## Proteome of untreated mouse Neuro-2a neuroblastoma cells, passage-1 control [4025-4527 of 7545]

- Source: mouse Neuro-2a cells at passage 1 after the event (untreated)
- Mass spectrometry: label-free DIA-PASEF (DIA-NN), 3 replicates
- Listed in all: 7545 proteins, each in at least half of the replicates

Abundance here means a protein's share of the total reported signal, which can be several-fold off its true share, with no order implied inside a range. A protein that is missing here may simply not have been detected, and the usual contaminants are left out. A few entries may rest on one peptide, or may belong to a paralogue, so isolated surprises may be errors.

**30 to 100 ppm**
1500009L16Rik [P0C913]; Acbd6 [Q9D061]; Aff4 [Q9ESC8]; Akr1c13 [Q8VC28]; Araf/Raf1 [P04627]; Arhgef40 [Q3UPH7]; Asb6 [Q91ZU1]; Ascc3 [E9PZJ8]; Astn1 [Q61137]; Atad2b [E9Q166]; Atf6b [O35451]; Aven [Q9D9K3]; Bag1 [Q60739]; Bard1 [O70445]; Baz2b [A2AUY4]; Bcar1 [Q61140]; Bcl7a [Q9CXE2]; Bclaf1 [F8WI22].
Bloc1s1 [O55102]; Bmal1 [Q9WTL8]; Brat1 [Q8C3R1]; Brca1 [P48754]; Brcc3 [P46737]; C1ql1 [O88992]; Cab39l/Cab39 [Q9DB16]; Cadm4 [Q8R464]; Carmil2 [Q3V3V9]; Cask [O70589]; Ccdc106 [Q3ULM0]; Ccdc43 [Q9CR29]; Ccpg1 [Q640L3]; Cdca3 [Q99M54]; Cdca5 [Q9CPY3]; Cdk2 [P97377]; Celf3 [Q8CIN6]; Cenpa [O35216].
Cert1 [Q9EQG9]; Cip2a [Q8BWY9]; Cog5 [Q8C0L8]; Cpeb1 [P70166]; Cstf2 [A2AEK3]; Ctdp1 [Q7TSG2]; Ctsl [P06797]; Custos [Q3UY34]; Cwf19l2 [Q8BG79]; Dbr1 [Q923B1]; Dcaf1 [Q80TR8]; Ddhd2 [Q80Y98]; Ddias [Q6NZG4]; Dhx35 [Q8K1G9]; Dpf3 [P58269]; Dpp9 [Q8BVG4]; Dppa2 [Q9CWH0]; Drap1 [Q9D6N5].
Eaf1 [Q9D4C5]; Ei24 [Q61070]; Eif4enif1 [Q9EST3]; Elf2 [Q9JHC9]; Epb41l1 [E9PV14]; Epc2 [Q8C0I4]; Exoc3 [Q6KAR6]; Exoc4 [O35382]; Exoc7 [O35250]; Exoc8 [Q6PGF7]; Fam171b [Q14CH0]; Fam98a [Q3TJZ6]; Fastkd2 [Q922E6]; Fbxo2 [Q80UW2]; Fkbp15 [Q6P9Q6]; Foxk2 [Q3UCQ1]; Gak [Q99KY4]; Gas7 [Q60780].
Gde1 [Q9JL56]; Gemin8 [Q8BHE1]; Gins1 [Q9CZ15]; Gins4 [Q99LZ3]; Gipc2 [Q9Z2H7]; Glt8d1 [Q6NSU3]; Gm4779 [E9Q4Y8]; Golph3 [Q9CRA5]; Golt1b [Q9CR60]; Gramd1a [Q8VEF1]; Grn [P28798]; Hand2 [Q61039]; Haus6 [Q6NV99]; Haus7 [Q8BKT8]; Hexim1 [Q8R409]; Hs1bp3 [Q3TC93]; Ibtk [Q6ZPR6]; Ide [Q8CGB9].
Igsf3 [Q6ZQA6]; Ikzf5 [Q8BU00]; Ilkap [Q8R0F6]; Iqsec1 [A0A1D5RM83]; Isg20l2 [Q3U1G5]; Itgb2/Itgb7 [P11835]; Kansl2 [Q8BQR4]; Kdm1b [Q8CIG3]; Kif13b [A0A286YCV9]; Kmt2a [P55200]; Knl1 [Q66JQ7]; Knstrn [Q9D9Z1]; Lactb2 [Q99KR3]; Lama4 [P97927]; Lamb2 [Q61292]; Lclat1 [Q3UN02]; Ldb1 [P70662]; Llgl1 [Q80Y17].
Lmf2 [Q8C3X8]; Lrp11 [Q8CB67]; Lrp8 [Q924X6]; Lyrm9 [Q3UN90]; Maged2 [Q9ER67]; Manba [Q8K2I4]; Map4k4 [B2RUE8]; Mars2 [Q499X9]; Maz [P56671]; Mbd2 [Q9Z2E1]; Meak7 [Q8K0P3]; Men1 [O88559]; Metap2 [M0QW48]; Mettl3 [Q8C3P7]; Micu3 [Q9CTY5]; Mink1 [Q9JM52]; Mipep [A6H611]; Mllt1 [Q9ERL0].
Mrgbp [Q9DAT2]; Mrm2 [Q9CPY0]; Mrtfb [P59759]; Msrb3 [Q8BU85]; Msto1 [Q2YDW2]; Mtcl1 [Q3UHU5]; Mtdh [F6QHD1]; Mttp [O08601]; Myc [P01108]; Mycbp2 [Q7TPH6]; Nab1 [Q61122]; Nadk2 [Q8C5H8]; Ncoa3 [O09000]; Ndel1 [Q9ERR1]; Ndrg3 [Q9QYF9]; Ndst1 [Q3UHN9]; Nemf [Q8CCP0]; Nepro [Q8R2U2].
Nfrkb [Q6PIJ4]; Noct [O35710]; Nom1 [Q3UFM5]; Nrp2 [O35375]; Nt5c [Q9JM14]; Ntmt1 [Q8R2U4]; Nubpl [Q9CWD8]; Nucks1 [Q80XU3]; Nuf2 [Q99P69]; Oga [Q9EQQ9]; Orc6 [Q9WUJ8]; Osbpl7 [A2A716]; Ostf1 [Q62422]; P3h4 [Q8K2B0]; Paat [Q9D2Q3]; Pacs1 [Q8K212]; Pals1 [Q9JLB2]; Pcf11 [G3X9Z4].
Pdss1 [Q33DR2]; Pet117 [P0DJF2]; Pex1 [Q5BL07]; Pgp [Q8CHP8]; Pgs1 [Q8BHF7]; Phf23 [Q8BSN5]; Piezo1 [E2JF22]; Pigp [Q9JHG1]; Pik3c3 [Q6PF93]; Pip4p2 [Q9CZX7]; Pip5k1a/Pip5k1c [P70182]; Pkp4 [Q68FH0]; Plcb4 [A2AT93]; Plpp1 [Q61469]; Pmvk [Q9D1G2]; Pnisr [A2AJT4]; Pnpla8 [Q8K1N1]; Pofut1 [Q91ZW2].
Polr1f [Q78WZ7]; Pop4 [Q9CR08]; Ppp1r2 [Q9DCL8]; Ppwd1 [Q8CEC6]; Prrc1 [Q3UPH1]; Ptpra [P18052]; Ptprd [Q64487]; UPF0488 protein C8orf33 homolog (Q3U6N9); UPF0235 protein C15orf40 homolog (Q9CRC3); Uncharacterized protein C11orf98 homolog (Q9D937); Rab4b [Q91ZR1]; Rabep2 [Q91WG2]; Ranbp10 [Q6VN19]; Rangrf [Q9JIB0]; Rell1 [Q8K2J7]; Rhox2g [V9GXB9]; Rictor [Q6QI06]; Rnaset2a/Rnaset2b [C0HKG5].
Rnpep [Q8VCT3]; RO60 [O08848]; Rpp14 [Q9CQH8]; Rras2 [P62071]; Rsrc1 [Q9DBU6]; RtcA [Q9D7H3]; Rufy2 [Q8R4C2]; Samd1 [D3YXK1]; Sdhaf2 [Q8C6I2]; Sec14l1 [A8Y5H7]; Selenok [Q9JLJ1]; Senp3 [Q9EP97]; Sfxn5 [Q925N0]; Sh3pxd2a [O89032]; Sipa1l2 [Q80TE4]; Slc2a6 [Q3UDF0]; Slc35a2 [Q9R0M8]; Slc4a10/Slc4a8 [Q5DTL9].
Slc6a9 [P28571]; Smpd2 [O70572]; Snap47 [Q8R570]; Spast [Q9QYY8]; Srbd1 [Q497V5]; Srcap [E9Q9V7]; Srebf1 [Q9WTN3]; Srek1ip1 [Q4V9W2]; Srpk2 [O54781]; Stxbp5 [Q8K400]; Surf2 [P09926]; Tada2a [Q8CHV6]; Taf6 [Q62311]; Tap1 [P21958]; Tbc1d10b [Q8BHL3]; Tbcc [Q8VCN9]; Tdrd3 [Q91W18]; Tent4b [Q68ED3].
Tex13b [Q99MW5]; Tfap4 [Q9JIZ5]; Tfdp1 [Q08639]; Timm23 [Q9WTQ8]; Tmem167a [Q9CR64]; Tmem41b [Q8K1A5]; Tor1a [Q9ER39]; Trmt1l [A2RSY6]; Tsc22d4 [Q9EQN3]; Tssc4 [Q9JHE7]; Ttc39b [Q8BYY4]; Ube2j2 [Q6P073]; Ubp1 [Q811S7]; Ugcg [O88693]; Unk [Q8BL48]; Upf3b [Q3ULL6]; Uqcc3 [Q8K2T4]; Vps13c [Q8BX70].
Wac [Q924H7]; Wdr81 [Q5ND34]; Wdr89 [Q9D0R9]; Yipf3 [Q3UDR8]; Yipf5 [Q9EQQ2]; Zc3hc1 [Q80YV2]; Zfyve19 [Q9DAZ9]; Znrd2 [P56873].

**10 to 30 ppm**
Abca3 [Q8R420]; Abraxas1 [Q8BPZ8]; Abraxas2 [Q3TCJ1]; Acap2 [Q6ZQK5]; Acp2 [P24638]; Acsf3 [Q3URE1]; Actr8 [Q8R2S9]; Adcy6 [Q01341]; Adissp [Q9D1K7]; Akt1s1 [Q9D1F4]; Alkbh1 [P0CB42]; Anapc2 [Q8BZQ7]; Anxa4 [P97429]; Arfgef2 [A2A5R2]; Arhgap5 [P97393]; Arhgdib [Q61599]; Atad5 [Q4QY64]; Ate1 [Q9Z2A5]; Atf6 [F6VAN0]; Atg16l1 [Q8C0J2]; Atp2c1 [Q80XR2]; Atp6v0a2 [P15920]; Atp8a1 [P70704].
B3gat3 [P58158]; B4gat1 [Q8BWP8]; Bad [Q61337]; Bag4 [Q8CI61]; Banp [Q8VBU8]; Bap1 [Q99PU7]; Bbx [Q8VBW5]; Bcor [Q8CGN4]; Bcs1l [Q9CZP5]; Becn1 [O88597]; Blzf1 [Q8R2X8]; Bmpr2 [O35607]; Brms1l [Q3U1T3]; Cabin1 [G3X8Q1]; Cbfa2t2 [O70374]; Cbx7 [Q8VDS3]; Ccdc50 [Q810U5]; Ccdc91 [Q9D8L5]; Ccdc92 [Q8VDN4]; Ccne2 [Q9Z238]; Cdc23 [Q8BGZ4]; Celf4 [Q7TSY6]; Cenpe [Q6RT24].
Cenpk [Q9ESN5]; Chic2 [Q9D9G3]; Clasrp [Q8CFC7]; Cmip [Q9D486]; Cnot11 [Q9CWN7]; Cnot6l [Q8VEG6]; Cog1 [Q9Z160]; Cog3 [Q8CI04]; Cox4i2 [Q91W29]; Cryz [P47199]; Ctu2 [Q3U308]; Cystm1 [Q8K353]; D17h6s53e [Q9Z1R4]; Degs1 [O09005]; Dgke [Q9R1C6]; Dgki [D3YWQ0]; Dguok [Q9QX60]; Dhx16 [G3X8X0]; Dis3 [Q9CSH3]; Dmrtc1c1 [Q14AJ8]; Dnajb5 [O89114]; Dnajc17 [Q91WT4]; Dppa4 [Q8CCG4].
Dtd1 [Q9DD18]; Dtl [Q3TLR7]; Dut [Q9CQ43]; Dvl1 [P51141]; Ect2 [Q07139]; Eef1akmt1 [Q9CY45]; Eif2ak2 [Q03963]; Eif2b1 [Q99LC8]; Eif4a2 [P10630]; Elmo2 [Q8BHL5]; Elp2 [Q91WG4]; Enpp5 [Q9EQG7]; Epb41l5 [Q8BGS1]; Ext2 [P70428]; Fam133b [Q9CVI2]; Fignl1 [Q8BPY9]; Fiz1 [Q9WTJ4]; Fmnl3 [Q6ZPF4]; Fnbp1 [Q80TY0]; Fntb [Q8K2I1]; Fto [Q8BGW1]; Gcat [O88986]; Gdf15 [Q9Z0J7].
Ggcx [Q9QYC7]; Gldc [Q91W43]; Gmpr2 [Q99L27]; Gpatch8 [A2A6A1]; Gpd1l [Q3ULJ0]; Gps2 [Q921N8]; Gtf2a2 [Q80ZM7]; Gtf2h2 [Q9JIB4]; Gys1 [Q9Z1E4]; H3-5/H3-3a [P02301]; Haus4 [Q8BFT2]; Hdac3 [O88895]; Hgsnat [Q3UDW8]; Hspg2 [Q05793]; Htatsf1 [Q8BGC0]; Ift81 [O35594]; Ints2 [Q80UK8]; Kdm3b [Q6ZPY7]; Kdm4c [Q8VCD7]; Kdm5b [Q80Y84]; Khnyn [Q80U38]; Kif18b [Q6PFD6]; Kifap3 [P70188].
Klhdc4 [G3UZ63]; Lactb [Q9EP89]; Lgals8 [Q9JL15]; Lin28b [Q45KJ6]; Lonp2 [Q9DBN5]; Lpcat4 [Q6NVG1]; Lrrc8c [Q8R502]; Man1a2 [P39098]; Mbtps1 [Q9WTZ2]; Mcts2/Mcts1 [Q9CQ21]; Med23 [Q80YQ2]; Meis1/Meis3/Meis2 [Q60954]; Milr1 [Q3TB92]; Mindy1 [Q76LS9]; Mis18a [Q9CZJ6]; Mmab [Q9D273]; Morc3 [F7BJB9]; Mpdu1 [Q9R0Q9]; Mreg [Q6NVG5]; Mrps18c [Q8R2L5]; Mtmr2 [Q9Z2D1]; Mtrf1 [Q8K126]; Mtx3 [D3YTP3].
N4bp2l2 [Q8JZS6]; Nabp2 [Q8R2Y9]; Nagk [Q9QZ08]; Nbn [Q9R207]; Ncoa2 [Q61026]; Ndufaf6 [A2AIL4]; Nedd1 [P33215]; Nedd8 [P29595]; Nelfe [P19426]; Nktr [P30415]; Nmd3 [Q99L48]; Nme4 [Q9WV84]; Nme6 [O88425]; Nova1 [Q9JKN6]; Nrbp1 [Q99J45]; Nsrp1 [Q5NCR9]; Nsun4 [Q9CZ57]; Nufip1 [Q9QXX8]; Orc4 [O88708]; Otud6b [Q8K2H2]; P33monox [Q9DBN4]; Pak4/Pak5 [Q8BTW9]; Paxip1 [Q6NZQ4].
Pbxip1 [Q3TVI8]; Pik3c2a [Q61194]; Pithd1 [Q8BWR2]; Pla2g15 [Q8VEB4]; Plaur [P35456]; Plcd3 [Q8K2J0]; Plcg1 [Q62077]; Plekho1 [Q9JIY0]; Plekho2 [Q8K124]; Plxna4 [Q80UG2]; Pola2 [P33611]; Pomp [Q9CQT5]; Ppm1a/Ppm1b [P49443]; Ppp1r9a [Q3UXW4]; Ppp2r2d [Q925E7]; Prdm2 [A2A7B5]; Prorp [Q8JZY4]; Ptpn2 [Q06180]; Pus7l [Q8CE46]; UPF0461 protein C5orf24 homolog (Q80X32); UPF0449 protein C19orf25 homolog (Q9D7E4); Rab2b [P59279]; Rbm4 [Q8C7Q4].
Rere [Q80TZ9]; Rex1bd [Q9CYZ6]; Rhbdd1 [Q8BHC7]; Rhou [Q9EQT3]; Riox2 [Q8CD15]; Ripor1 [Q68FE6]; Rmnd5a [Q80YQ8]; Rp2 [Q9EPK2]; Sdhd [Q9CXV1]; Sec61a2 [Q9JLR1]; Sema4c [Q64151]; Setd1a [E9PYH6]; Setdb1 [O88974]; Sez6l2 [Q4V9Z5]; Sgo2a [Q7TSY8]; Shcbp1 [Q9Z179]; Slbp [P97440]; Slc10a4 [Q3UEZ8]; Slc25a15 [Q9WVD5]; Slc6a8 [Q8VBW1]; Smg8 [Q8VE18]; Spart [Q8R1X6]; Stambpl1 [Q76N33].
Stard10 [Q9JMD3]; Stat5a/Stat5b [P42230]; Supt7l [Q9CZV5]; Sv2a [Q9JIS5]; Syne3 [Q4FZC9]; Tacc3 [Q9JJ11]; Taok1 [Q5F2E8]; Taok2 [Q6ZQ29]; Tap2 [P36371]; Tasor2 [Q5DTT3]; Tbcel [Q8C5W3]; Tcirg1 [Q9JHF5]; Thnsl1 [Q8BH55]; Tjp2 [Q9Z0U1]; Tox2 [E9Q0B9]; Tpcn2 [Q8BWC0]; Trappc5 [Q9CQA1]; Tsc22d3 [Q9Z2S7]; Tut4 [B2RX14]; Ube2r2 [Q6ZWZ2]; Ubr2 [Q6WKZ8]; Upf2 [A2AT37]; Utp14b [Q6EJB6].
Uxs1 [Q91XL3]; Wdr47 [Q8CGF6]; Wdr62 [Q3U3T8]; Wdr70 [Q3TWF6]; Yif1a [Q91XB7]; Zcchc10 [Q9CX48]; Zeb1 [Q64318]; Zfp217 [Q3U0X6]; Zmat3 [O54836]; Znf330 [Q922H9]; Znf516 [Q7TSH3]; Znf771 [Q8BJ90]; Zzef1 [Q5SSH7].